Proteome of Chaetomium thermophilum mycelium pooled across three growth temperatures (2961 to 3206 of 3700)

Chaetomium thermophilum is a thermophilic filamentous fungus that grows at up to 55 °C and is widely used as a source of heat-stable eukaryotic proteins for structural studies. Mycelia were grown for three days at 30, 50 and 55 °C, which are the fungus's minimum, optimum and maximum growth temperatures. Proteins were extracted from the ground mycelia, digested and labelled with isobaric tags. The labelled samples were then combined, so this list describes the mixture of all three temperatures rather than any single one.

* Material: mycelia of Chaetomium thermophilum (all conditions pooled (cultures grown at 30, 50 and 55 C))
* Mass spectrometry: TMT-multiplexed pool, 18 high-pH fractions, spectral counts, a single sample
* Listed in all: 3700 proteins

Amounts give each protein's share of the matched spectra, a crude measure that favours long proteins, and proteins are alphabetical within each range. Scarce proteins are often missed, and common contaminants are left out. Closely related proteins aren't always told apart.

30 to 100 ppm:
* CTHT_0000090 – Sulfhydryl oxidase
* CTHT_0000240 – Fatty acid desaturase domain-containing protein
* CTHT_0001030 – Thioredoxin domain-containing protein
* CTHT_0001120 – Uncharacterized protein
* CTHT_0001190 – Putative pre-mRNA splicing protein
* CTHT_0001260 – RNA polymerase II transcription factor B 73 kDa subunit-like protein
* CTHT_0001710 – Large ribosomal subunit protein bL32m
* CTHT_0002650 – Putative cyclophilin protein
* CTHT_0002690 – General transcription and DNA repair factor IIH
* CTHT_0003570 – LSM complex subunit LSm2
* CTHT_0004080 – Putative transporter protein
* CTHT_0004510 – Uncharacterized protein
* CTHT_0004670 – Geranylgeranyl transferase type-2 subunit alpha
* CTHT_0004750 – DNA-directed RNA polymerase III subunit RPC9
* CTHT_0004770 – Pseudouridylate synthase-like protein
* CTHT_0004870 – Uncharacterized protein
* CTHT_0005030 – Endopeptidase inhibitor-like protein
* CTHT_0005150 – Mitochondrial thiamine pyrophosphate carrier 1
* CTHT_0005180 – WW domain-containing protein
* CTHT_0005210 – Putative UPF0587 protein
* CTHT_0005270 – Peptidyl-prolyl cis-trans isomerase
* CTHT_0005410 – Uncharacterized protein
* CTHT_0005630 – Dolichyl-diphosphooligosaccharide--protein glycosyltransferase subunit 4
* CTHT_0005650 – Oxidoreductase-like protein
* CTHT_0005720 – Diadenosine and diphosphoinositol polyphosphate phosphohydrolase-like protein
* CTHT_0005990 – Ribonuclease III-like protein
* CTHT_0006670 – Uncharacterized protein
* CTHT_0006890 – CDP diacylglycerol-inositol 3-phosphatidyltransferase-like protein
* CTHT_0006930 – PPM-type phosphatase domain-containing protein
* CTHT_0007110 – Alpha-1,3/1,6-mannosyltransferase ALG2
* CTHT_0007280 – Actin-related protein
* CTHT_0007370 – Conidiophore development protein hymA
* CTHT_0007610 – Transcription initiation factor TFIID subunit 10
* CTHT_0008180 – Protein EFR3
* CTHT_0008340 – tRNA-specific adenosine-34 deaminase subunit tad3-like protein
* CTHT_0008440 – Small EDRK-rich factor-like N-terminal domain-containing protein
* CTHT_0008600 – WW domain-containing protein
* CTHT_0009350 – Diphthine--ammonia ligase
* CTHT_0009710 – Uncharacterized protein
* CTHT_0009810 – glutathione-specific gamma-glutamylcyclotransferase
* CTHT_0010190 – Uncharacterized protein
* CTHT_0010570 – Nuclear distribution protein
* CTHT_0010820 – Secreted protein
* CTHT_0011610 – Zn(2)-C6 fungal-type domain-containing protein
* CTHT_0011650 – UAS domain-containing protein
* CTHT_0012190 – MAGE domain-containing protein
* CTHT_0012430 – Putative cytochrome P450 protein
* CTHT_0013100 – Exosome complex protein
* CTHT_0013410 – Phosphatase-like protein
* CTHT_0013580 – GRIP domain-containing protein
* CTHT_0013910 – Methyltransferase-like protein
* CTHT_0014410 – Putative chitin synthase regulatory factor
* CTHT_0014730 – Putative RNA binding protein
* CTHT_0014880 – DNA/RNA-binding domain-containing protein
* CTHT_0014930 – Putative myosin type-2 heavy chain protein
* CTHT_0015740 – Extracellular protein
* CTHT_0015920 – Chromatin modification-related protein EAF3
* CTHT_0017370 – Uncharacterized protein
* CTHT_0017390 – Putative oxysterol binding protein
* CTHT_0018630 – Uncharacterized protein
* CTHT_0019560 – DNA replication complex GINS protein PSF3
* CTHT_0020230 – Putative sit4-associating protein
* CTHT_0020370 – Cellobiose dehydrogenase-like protein
* CTHT_0021160 – Nonribosomal peptide synthase-like protein
* CTHT_0021350 – Uncharacterized protein
* CTHT_0021450 – Phosphatase-like protein
* CTHT_0021660 – Amino acid permease-like protein
* CTHT_0021670 – Nudix hydrolase domain-containing protein
* CTHT_0021810 – Acyltransferase 3 domain-containing protein
* CTHT_0022890 – Uncharacterized protein
* CTHT_0022970 – Putative pre-mRNA splicing protein
* CTHT_0022990 – Class E vacuolar protein-sorting machinery protein HSE1
* CTHT_0023850 – Putative transcription initiation factor
* CTHT_0024220 – Uncharacterized protein
* CTHT_0024820 – Catalase
* CTHT_0025110 – 3-oxoacyl-[acyl-carrier-protein] synthase
* CTHT_0025120 – Ubiquinol-cytochrome c chaperone domain-containing protein
* CTHT_0025260 – Uncharacterized protein
* CTHT_0025470 – 2'-phosphotransferase
* CTHT_0025580 – D3,D2-enoyl-CoA isomerase-like protein
* CTHT_0025700 – Store-operated calcium entry-associated regulatory factor
* CTHT_0026060 – Uncharacterized protein
* CTHT_0026070 – Cytochrome b561 domain-containing protein
* CTHT_0026320 – Anaphase-promoting complex subunit 4
* CTHT_0026590 – Adenosine deaminase-like protein
* CTHT_0026640 – Mitochondrial import receptor subunit tom22
* CTHT_0026960 – Uncharacterized protein
* CTHT_0027100 – Mitochondrial cytochrome c oxidase assembly factor
* CTHT_0027120 – Putative ADP-ribosylation factor
* CTHT_0027370 – Spliceosomal protein DIB1
* CTHT_0027750 – Alpha N-terminal protein methyltransferase 1
* CTHT_0028420 – F-box domain-containing protein
* CTHT_0028970 – Translation initiation factor 3 C-terminal domain-containing protein
* CTHT_0029280 – Putative gamma-glutamylcyclotransferase
* CTHT_0029330 – alkaline phosphatase
* CTHT_0029350 – Putative pre-mRNA splicing protein
* CTHT_0031280 – Large ribosomal subunit protein mL40
* CTHT_0032240 – PAP-associated domain-containing protein
* CTHT_0032360 – Putative GTP-binding protein
* CTHT_0033220 – Mitochondrial thiamine pyrophosphate carrier 1
* CTHT_0033520 – Folliculin-interacting protein N-terminal domain-containing protein
* CTHT_0033660 – Zn(2)-C6 fungal-type domain-containing protein
* CTHT_0033880 – Pre-mRNA-splicing factor SYF1
* CTHT_0033890 – Vacuolar ATP synthase subunit d-like protein
* CTHT_0033990 – Uncharacterized protein
* CTHT_0034380 – Cryptic loci regulator 2 N-terminal domain-containing protein
* CTHT_0034940 – CENP-V/GFA domain-containing protein
* CTHT_0035170 – Extracellular membrane protein CFEM domain-containing protein
* CTHT_0035300 – Chitobiosyldiphosphodolichol beta-mannosyltransferase
* CTHT_0035410 – Enoyl-CoA hydratase-like protein
* CTHT_0036630 – Spindle assembly checkpoint component MAD1
* CTHT_0037520 – U3 small nucleolar ribonucleoprotein protein lcp5-like protein
* CTHT_0038250 – 5-formyltetrahydrofolate cyclo-ligase
* CTHT_0038360 – VASt domain-containing protein
* CTHT_0038670 – Cyclin-like domain-containing protein
* CTHT_0039060 – Uncharacterized protein
* CTHT_0039200 – Uncharacterized protein
* CTHT_0039310 – Putative pyridoxal phosphate binding protein
* CTHT_0039370 – 64 kDa mitochondrial NADH dehydrogenase-like protein
* CTHT_0039690 – Aminoglycoside phosphotransferase domain-containing protein
* CTHT_0039940 – ferric-chelate reductase (NADPH)
* CTHT_0040470 – Uncharacterized protein
* CTHT_0040860 – Transcriptional regulatory protein RXT2 N-terminal domain-containing protein
* CTHT_0041090 – Terpene synthase
* CTHT_0041340 – Putative Ap-1-like transcription factor
* CTHT_0041360 – Putative 20S pre-rRNA protein
* CTHT_0041640 – Peptidase M20 dimerisation domain-containing protein
* CTHT_0041880 – Hydantoin racemase-like protein
* CTHT_0042030 – NADH dehydrogenase [ubiquinone] 1 beta subcomplex subunit 7
* CTHT_0042140 – Uncharacterized protein
* CTHT_0042540 – Carbonic anhydrase
* CTHT_0042780 – Golgi apparatus membrane protein TVP18
* CTHT_0043080 – Putative FMN binding protein
* CTHT_0043100 – Phytanoyl-CoA dioxygenase family protein
* CTHT_0043170 – Putative RNA polymerase II transcription factor
* CTHT_0043270 – Protein Zds1 C-terminal domain-containing protein
* CTHT_0043720 – BRCT domain-containing protein
* CTHT_0043860 – Putative ribosomal protein
* CTHT_0043900 – 3,4-dihydroxy-2-butanone 4-phosphate synthase
* CTHT_0044420 – Casein kinase II subunit beta
* CTHT_0044570 – CMP/dCMP-type deaminase domain-containing protein
* CTHT_0044680 – Protein YOP1
* CTHT_0044820 – 2',3'-cyclic-nucleotide 3'-phosphodiesterase
* CTHT_0045080 – Putative exosome complex protein
* CTHT_0045550 – Phosphoglycerate mutase-like protein
* CTHT_0046340 – Ureidoglycolate hydrolase-like protein
* CTHT_0046390 – Uncharacterized protein
* CTHT_0046480 – Rhamnogalacturonate lyase
* CTHT_0046870 – Methyltransferase domain-containing protein
* CTHT_0047770 – Pantetheine-phosphate adenylyltransferase-like protein
* CTHT_0048230 – Cysteine protease
* CTHT_0048280 – Nucleolar essential protein 1
* CTHT_0048810 – CDP-diacylglycerol--serine O-phosphatidyltransferase
* CTHT_0049900 – C2H2-type domain-containing protein
* CTHT_0050140 – Peptidase A1 domain-containing protein
* CTHT_0050230 – Acyl carrier protein
* CTHT_0050240 – Zinc finger domain-containing protein
* CTHT_0051160 – RNA polymerase II transcriptional coactivator-like protein
* CTHT_0051670 – NEDD8-conjugating enzyme UBC12
* CTHT_0051810 – Putative cytochrome b5 protein
* CTHT_0052020 – Uncharacterized protein
* CTHT_0053270 – Integral membrane protein
* CTHT_0053460 – Mannosyltransferase
* CTHT_0053480 – Uncharacterized protein
* CTHT_0053870 – tRNA-dihydrouridine synthase-like protein
* CTHT_0053920 – COX assembly mitochondrial protein
* CTHT_0054220 – Uncharacterized protein
* CTHT_0054270 – Sec20 C-terminal domain-containing protein
* CTHT_0054310 – Uncharacterized protein
* CTHT_0054800 – RNA polymerase II holoenzyme cyclin-like subunit
* CTHT_0055360 – DNA-directed RNA polymerase III subunit RPC6
* CTHT_0055390 – Zn(2)-C6 fungal-type domain-containing protein
* CTHT_0055820 – non-specific serine/threonine protein kinase
* CTHT_0055900 – Secreted protein
* CTHT_0057050 – Putative DNA binding protein
* CTHT_0057280 – Geranylgeranyl transferase type-2 subunit beta
* CTHT_0057390 – Autophagy-related protein
* CTHT_0057510 – RNA polymerase II-like protein
* CTHT_0057850 – Thioredoxin-like protein
* CTHT_0057910 – Alpha-1,6-mannosyltransferase-like protein
* CTHT_0058190 – Uncharacterized protein
* CTHT_0058280 – DNA-directed RNA polymerases I, II, and III subunit RPABC5
* CTHT_0058750 – Zn(2)-C6 fungal-type domain-containing protein
* CTHT_0058930 – CENP-V/GFA domain-containing protein
* CTHT_0058980 – DUF155 domain-containing protein
* CTHT_0059160 – non-specific serine/threonine protein kinase
* CTHT_0059280 – Uncharacterized protein
* CTHT_0059310 – DNA polymerase V-like protein
* CTHT_0059470 – Ubiquitin-like protein
* CTHT_0059770 – Nitrogen regulatory protein areA GATA-like domain-containing protein
* CTHT_0060790 – RNA polymerase II transcription factor B subunit 3
* CTHT_0060880 – Protein arginine methyltransferase NDUFAF7
* CTHT_0060900 – Uncharacterized protein
* CTHT_0061220 – Protein-serine/threonine kinase
* CTHT_0061240 – Periodic tryptophan protein 2-like protein
* CTHT_0061640 – 5-hydroxyisourate hydrolase
* CTHT_0061700 – Uncharacterized protein
* CTHT_0062250 – Putative exosome 3'->5 protein
* CTHT_0062460 – Flavoprotein domain-containing protein
* CTHT_0062810 – RNA-binding protein rnp24-like protein
* CTHT_0062920 – Uncharacterized protein
* CTHT_0063720 – DUF3824 domain-containing protein
* CTHT_0063960 – GTPase-like protein
* CTHT_0064500 – Importin beta-4 subunit-like protein
* CTHT_0064700 – Asl1-like glycosyl hydrolase catalytic domain-containing protein
* CTHT_0065330 – Uncharacterized protein
* CTHT_0066570 – Putative N-terminal asparagine protein
* CTHT_0066660 – LCCL domain-containing protein
* CTHT_0066820 – V-type proton ATPase proteolipid subunit
* CTHT_0066970 – Peptidase A1 domain-containing protein
* CTHT_0067030 – Transcription initiation factor TFIID subunit 2
* CTHT_0067220 – Uncharacterized protein
* CTHT_0067630 – Altered inheritance of mitochondria protein 32
* CTHT_0067790 – Putative ATP-binding cassette protein
* CTHT_0068020 – RING-type E3 ubiquitin transferase
* CTHT_0068210 – Calcineurin-like phosphoesterase domain-containing protein
* CTHT_0068790 – Elongator complex protein 3
* CTHT_0069110 – adenosylmethionine decarboxylase
* CTHT_0069150 – GTP-binding protein
* CTHT_0069730 – RNA polymerase I-like protein
* CTHT_0069750 – Midasin
* CTHT_0070010 – Fatty acid hydroxylase domain-containing protein
* CTHT_0070270 – Uncharacterized protein
* CTHT_0070300 – GPI ethanolamine phosphate transferase 2
* CTHT_0070510 – Putative metal transporter protein
* CTHT_0071520 – Guanylate kinase-like domain-containing protein
* CTHT_0071890 – Stress-response A/B barrel domain-containing protein
* CTHT_0072950 – Nucleolar protein 2
* CTHT_0073040 – Uncharacterized protein
* CTHT_0073180 – CAP-Gly domain-containing protein
* CTHT_0073350 – GPI-anchored wall transfer protein
* CTHT_0073890 – Ketoreductase domain-containing protein
* CTHT_0073910 – Uncharacterized protein
* CTHT_0074150 – Uncharacterized protein
* CTHT_0074280 – Uncharacterized protein
* CTHT_0074560 – Vacuolar sorting protein Vps3844 C-terminal domain-containing protein
* CTHT_0074670 – Calcineurin-like phosphoesterase domain-containing protein
* CTHT_m000270 – NADH-ubiquinone oxidoreductase chain 2
* ENP2 – Ribosome biogenesis protein ENP2
* MED18 – Mediator of RNA polymerase II transcription subunit 18
* MED9 – Mediator of RNA polymerase II transcription subunit 9
* NUP192 – Nucleoporin NUP192
* PAN3 – PAN2-PAN3 deadenylation complex subunit PAN3
* PFA4 – Palmitoyltransferase PFA4
* PNO1 – Pre-rRNA-processing protein PNO1
* UNG1 – Uracil-DNA glycosylase